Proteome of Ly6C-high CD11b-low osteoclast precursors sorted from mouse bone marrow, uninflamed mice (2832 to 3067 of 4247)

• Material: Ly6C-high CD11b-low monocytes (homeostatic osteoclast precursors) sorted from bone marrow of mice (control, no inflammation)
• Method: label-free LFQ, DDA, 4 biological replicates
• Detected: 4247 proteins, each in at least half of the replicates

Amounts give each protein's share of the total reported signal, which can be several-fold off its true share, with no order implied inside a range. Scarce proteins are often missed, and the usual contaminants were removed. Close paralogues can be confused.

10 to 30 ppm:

| symbol | name |
| --- | --- |
| Aak1 | AP2-associated protein kinase 1 |
| Abcb1b | ATP-dependent translocase ABCB1 |
| Abcd3 | ATP-binding cassette sub-family D member 3 |
| Abraxas2 | BRISC complex subunit Abraxas 2 |
| Actr10 | Actin-related protein 10 |
| Adam17 | Disintegrin and metalloproteinase domain-containing protein 17 |
| Agfg1 | Arf-GAP domain and FG repeat-containing protein 1 |
| Akr1c13 | Aldo-keto reductase family 1 member C13 |
| Anks1a | Ankyrin repeat and SAM domain-containing protein 1A |
| Arfgap1 | ADP-ribosylation factor GTPase-activating protein 1 |
| Arfgef1 | Brefeldin A-inhibited guanine nucleotide-exchange protein 1 |
| Arhgap25 | Rho GTPase-activating protein 25 |
| Armt1 | Damage-control phosphatase ARMT1 |
| Asap1 | Arf-GAP with SH3 domain, ANK repeat and PH domain-containing protein 1 |
| Atf7ip | Activating transcription factor 7-interacting protein 1 |
| Atp6ap2 | Renin receptor |
| B4galt1 | Beta-1,4-galactosyltransferase 1 |
| Bcap29 | B-cell receptor-associated protein 29 |
| Birc5 | Baculoviral IAP repeat-containing protein 5 |
| Brd7 | Bromodomain-containing protein 7 |
| Brox | BRO1 domain-containing protein BROX |
| Bysl | Bystin |
| Camk2d | Calcium/calmodulin-dependent protein kinase type II subunit delta |
| Ccl6 | C-C motif chemokine 6 |
| Ccnt1 | Cyclin-T1 |
| Cdc23 | Cell division cycle protein 23 homolog |
| Cdc42se2 | CDC42 small effector protein 2 |
| Cdipt | CDP-diacylglycerol--inositol 3-phosphatidyltransferase |
| Cebpg | CCAAT/enhancer-binding protein gamma |
| Cep170 | Centrosomal protein of 170 kDa |
| Cep192 | Centrosomal protein 192 |
| Cept1 | Choline/ethanolaminephosphotransferase 1 |
| Cetn2 | Centrin-2 |
| Chp1 | Calcineurin B homologous protein 1 |
| Cit | Citron Rho-interacting kinase |
| Clpp | ATP-dependent Clp protease proteolytic subunit, mitochondrial |
| Cltb | Clathrin light chain B |
| Cnot11 | CCR4-NOT transcription complex subunit 11 |
| Cnot2 | CCR4-NOT transcription complex subunit 2 |
| Cnp | 2',3'-cyclic-nucleotide 3'-phosphodiesterase |
| Cog2 | Conserved oligomeric Golgi complex subunit 2 |
| Coro2a | Coronin-2A |
| Cox20 | Cytochrome c oxidase assembly protein COX20, mitochondrial |
| Crot | Peroxisomal carnitine O-octanoyltransferase |
| Cstf2t | Cleavage stimulation factor subunit 2 tau variant |
| Cul5 | Cullin-5 |
| Dbr1 | Lariat debranching enzyme |
| Dcaf8 | DDB1- and CUL4-associated factor 8 |
| Dcakd | Dephospho-CoA kinase domain-containing protein |
| Dcxr | L-xylulose reductase |
| Ddhd2 | Triacylglycerol hydrolase DDHD2 |
| Dhx16 | Pre-mRNA-splicing factor ATP-dependent RNA helicase DHX16 |
| Dhx36 | ATP-dependent DNA/RNA helicase DHX36 |
| Dohh | Deoxyhypusine hydroxylase |
| Dus3l | tRNA-dihydrouridine(47) synthase [NAD(P)(+)]-like |
| Dynlrb1 | Dynein light chain roadblock-type 1 |
| Efl1 | Elongation factor-like GTPase 1 |
| Eif2b3 | Translation initiation factor eIF2B subunit gamma |
| Eif4g3 | Eukaryotic translation initiation factor 4 gamma 3 |
| Emg1 | Ribosomal RNA small subunit methyltransferase NEP1 |
| Erbin | Erbin |
| Exoc5 | Exocyst complex component 5 |
| Exosc2 | Exosome complex component RRP4 |
| Exosc8 | Exosome complex component RRP43 |
| Exosc9 | Exosome complex component RRP45 |
| Fadd | FAS-associated death domain protein |
| Fgd2 | FYVE, RhoGEF and PH domain-containing protein 2 |
| Foxp1 | Forkhead box protein P1 |
| Fxr2 | RNA-binding protein FXR2 |
| Gaa | Lysosomal alpha-glucosidase |
| Gabarapl2 | Gamma-aminobutyric acid receptor-associated protein-like 2 |
| Gadd45gip1 | Large ribosomal subunit protein mL64 |
| Galnt2 | Polypeptide N-acetylgalactosaminyltransferase 2 |
| Gemin5 | Gem-associated protein 5 |
| Ghitm | Growth hormone-inducible transmembrane protein |
| Gmds | GDP-mannose 4,6 dehydratase |
| Golt1b | Vesicle transport protein GOT1B |
| Gopc | Golgi-associated PDZ and coiled-coil motif-containing protein |
| Gripap1 | GRIP1-associated protein 1 |
| Gss | Glutathione synthetase |
| Gtf2e2 | General transcription factor IIE subunit 2 |
| Gtf3c1 | General transcription factor 3C polypeptide 1 |
| Hbs1l | HBS1-like protein |
| Hint2 | Adenosine 5'-monophosphoramidase HINT2 |
| Hsdl1 | Inactive hydroxysteroid dehydrogenase-like protein 1 |
| Hsdl2 | Hydroxysteroid dehydrogenase-like protein 2 |
| Htt | Huntingtin |
| Hvcn1 | Voltage-gated hydrogen channel 1 |
| Hypk | Huntingtin-interacting protein K |
| Ifi203 | Interferon-activable protein 203 |
| Ipo4 | Importin-4 |
| Irak3 | Interleukin-1 receptor-associated kinase 3 |
| Irf2bp1 | Interferon regulatory factor 2-binding protein 1 |
| Itgav | Integrin alpha-V |
| Kctd10 | BTB/POZ domain-containing adapter for CUL3-mediated RhoA degradation protein 3 |
| Kif1a | Kinesin-like protein KIF1A |
| Kif23 | Kinesin-like protein KIF23 |
| Knstrn | Small kinetochore-associated protein |
| Kntc1 | Kinetochore-associated protein 1 |
| Las1l | Ribosomal biogenesis protein LAS1L |
| Leo1 | RNA polymerase-associated protein LEO1 |
| Lipa | Lysosomal acid lipase/cholesteryl ester hydrolase |
| Lrch3 | DISP complex protein LRCH3 |
| Lsm12 | Protein LSM12 |
| Lsm7 | U6 snRNA-associated Sm-like protein LSm7 |
| Ltn1 | E3 ubiquitin-protein ligase listerin |
| Lzic | Protein LZIC |
| Mapk9 | Mitogen-activated protein kinase 9 |
| Mboat7 | Membrane-bound acylglycerophosphatidylinositol O-acyltransferase MBOAT7 |
| Mef2d | Myocyte-specific enhancer factor 2D |
| Mndal | Myeloid cell nuclear differentiation antigen-like protein |
| Mob3a | MOB kinase activator 3A |
| Mpi | Mannose-6-phosphate isomerase |
| Mrpl13 | Large ribosomal subunit protein uL13m |
| Mrpl28 | Large ribosomal subunit protein bL28m |
| Mrpl46 | Large ribosomal subunit protein mL46 |
| Mrps23 | Small ribosomal subunit protein mS23 |
| Mrps6 | Small ribosomal subunit protein bS6m |
| Msr1 | Macrophage scavenger receptor types I and II |
| Myl1/Myl3 | Myosin light chain 1/3, skeletal muscle isoform |
| Myl12a | Myosin, light chain 12A, regulatory, non-sarcomeric |
| Nagk | N-acetyl-D-glucosamine kinase |
| Ndc80 | Kinetochore protein NDC80 homolog |
| Ndufaf7 | Protein arginine methyltransferase NDUFAF7, mitochondrial |
| Nedd8 | Ubiquitin-like protein NEDD8 |
| Nfs1 | Cysteine desulfurase |
| Ngdn | Neuroguidin |
| Nhlrc2 | NHL repeat-containing protein 2 |
| Nme3 | Nucleoside diphosphate kinase 3 |
| Nop14 | Nucleolar protein 14 |
| Nsdhl | Sterol-4-alpha-carboxylate 3-dehydrogenase, decarboxylating |
| Nt5dc1 | 5'-nucleotidase domain-containing protein 1 |
| Ntpcr | Cancer-related nucleoside-triphosphatase homolog |
| Nubp1 | Cytosolic Fe-S cluster assembly factor NUBP1 |
| Nudcd3 | NudC domain-containing protein 3 |
| Nudt16l1 | Tudor-interacting repair regulator protein |
| Nudt3 | Diphosphoinositol polyphosphate phosphohydrolase 1 |
| Nup58 | Nucleoporin p58/p45 |
| Nxn | Nucleoredoxin |
| Pak1ip1 | p21-activated protein kinase-interacting protein 1 |
| Pde2a | cGMP-dependent 3',5'-cyclic phosphodiesterase |
| Pelo | Protein pelota homolog |
| Pex5 | Peroxisomal targeting signal 1 receptor |
| Pfdn6 | Prefoldin subunit 6 |
| Pfkfb3 | 6-phosphofructo-2-kinase/fructose-2, 6-biphosphatase 3 splice variant 2 |
| Phf2 | Lysine-specific demethylase PHF2 |
| Phf8 | Histone lysine demethylase PHF8 |
| Phip | PH-interacting protein |
| Pik3c3 | Phosphatidylinositol 3-kinase catalytic subunit type 3 |
| Pin1 | Peptidyl-prolyl cis-trans isomerase NIMA-interacting 1 |
| Pip4p2 | Type 2 phosphatidylinositol 4,5-bisphosphate 4-phosphatase |
| Plcl2 | Inactive phospholipase C-like protein 2 |
| Plekhf2 | Pleckstrin homology domain-containing family F member 2 |
| Pmf1 | Polyamine-modulated factor 1 |
| Pofut1 | GDP-fucose protein O-fucosyltransferase 1 |
| Ppig | Peptidyl-prolyl cis-trans isomerase G |
| Ppih | Peptidyl-prolyl cis-trans isomerase H |
| Ppp2r5e | Serine/threonine-protein phosphatase 2A 56 kDa regulatory subunit epsilon isoform |
| Prkdc | DNA-dependent protein kinase catalytic subunit |
| Psmf1 | Proteasome inhibitor PI31 subunit |
| Pus7 | Pseudouridylate synthase 7 homolog |
| Pwp2 | Periodic tryptophan protein 2 homolog |
| Q6PIU9 | Uncharacterized protein FLJ45252 homolog |
| Q80X32 | UPF0461 protein C5orf24 homolog |
| Q8K039 | Uncharacterized protein KIAA1143 homolog |
| QNG1 | Queuosine 5'-phosphate N-glycosylase/hydrolase |
| Rab3gap2 | Rab3 GTPase-activating protein non-catalytic subunit |
| Rab5a | Ras-related protein Rab-5A |
| Rad51ap1 | RAD51-associated protein 1 |
| Ralgapb | Ral GTPase-activating protein subunit beta |
| Rap1gap2 | Rap1 GTPase-activating protein 2 |
| Rap2c | Ras-related protein Rap-2c |
| Rbbp6 | E3 ubiquitin-protein ligase RBBP6 |
| Rbm26 | RNA-binding protein 26 |
| Rgs18 | Regulator of G-protein signaling 18 |
| Rnf25 | E3 ubiquitin-protein ligase RNF25 |
| Rpap3 | RNA polymerase II-associated protein 3 |
| Rpl7l1 | Large ribosomal subunit protein uL30-like 1 |
| Rrs1 | Ribosome biogenesis regulatory protein homolog |
| Rsbn1 | Lysine-specific demethylase 9 |
| Rsf1 | Remodeling and spacing factor 1 |
| Sap30 | Histone deacetylase complex subunit SAP30 |
| Sars2 | Serine--tRNA ligase, mitochondrial |
| Scamp1 | Secretory carrier-associated membrane protein 1 |
| Scyl1 | N-terminal kinase-like protein |
| Scyl3 | Protein-associating with the carboxyl-terminal domain of ezrin |
| Senp7 | Sentrin-specific protease 7 |
| Sgk3 | Serine/threonine-protein kinase Sgk3 |
| Shcbp1 | SHC SH2 domain-binding protein 1 |
| Sirt1 | NAD-dependent protein deacetylase sirtuin-1 |
| Skic3 | Superkiller complex protein 3 |
| Slc16a1 | Monocarboxylate transporter 1 |
| Slc35b2 | Adenosine 3'-phospho 5'-phosphosulfate transporter 1 |
| Smad4 | Mothers against decapentaplegic homolog 4 |
| Smap1 | Stromal membrane-associated protein 1 |
| Smarca2 | SWI/SNF-related matrix-associated actin-dependent regulator of chromatin subfamily A member 2 |
| Sms | Spermine synthase |
| Spast | Spastin |
| Ssna1 | Microtubule nucleation factor SSNA1 |
| Sts | Steryl-sulfatase |
| Stxbp5 | Syntaxin-binding protein 5 |
| Tacc3 | Transforming acidic coiled-coil-containing protein 3 |
| Tasor | Protein TASOR |
| Tdrd3 | Tudor domain-containing protein 3 |
| Tradd | Tumor necrosis factor receptor type 1-associated DEATH domain protein |
| Trappc8 |  |
| Trim12c | Tripartite motif-containing 12C |
| Trim21 | E3 ubiquitin-protein ligase TRIM21 |
| Trpv2 | Transient receptor potential cation channel subfamily V member 2 |
| Ttc38 | Tetratricopeptide repeat protein 38 |
| Ttf2 | Transcription termination factor 2 |
| Tubgcp2 | Gamma-tubulin complex component 2 |
| Ube2d3 | Ubiquitin-conjugating enzyme E2 D3 |
| Ube2q1 | Ubiquitin-conjugating enzyme E2 Q1 |
| Ube4a | Ubiquitin conjugation factor E4 A |
| Ufsp2 | Ufm1-specific protease 2 |
| Usp24 | Ubiquitin carboxyl-terminal hydrolase 24 |
| Utp3 | Something about silencing protein 10 |
| Utp4 | U3 small nucleolar RNA-associated protein 4 homolog |
| Utrn | Utrophin |
| Vps11 | Vacuolar protein sorting-associated protein 11 homolog |
| Vps28 | Vacuolar protein sorting-associated protein 28 homolog |
| Vps33a | Vacuolar protein sorting-associated protein 33A |
| Vps53 | Vacuolar protein sorting-associated protein 53 homolog |
| Wac | WW domain-containing adapter protein with coiled-coil |
| Washc4 | WASH complex subunit 4 |
| Wdr11 | WD repeat-containing protein 11 |
| Wdr3 | WD repeat-containing protein 3 |
| Wdr76 | WD repeat-containing protein 76 |
| Wiz | Protein Wiz |
| Xrn1 | 5'-3' exoribonuclease 1 |
| Ylpm1 | YLP motif-containing protein 1 |
| Yme1l1 | ATP-dependent zinc metalloprotease YME1L1 |
| Ythdc2 | 3'-5' RNA helicase YTHDC2 |
| Zfr | Zinc finger RNA-binding protein |
| Zranb2 | Zinc finger Ran-binding domain-containing protein 2 |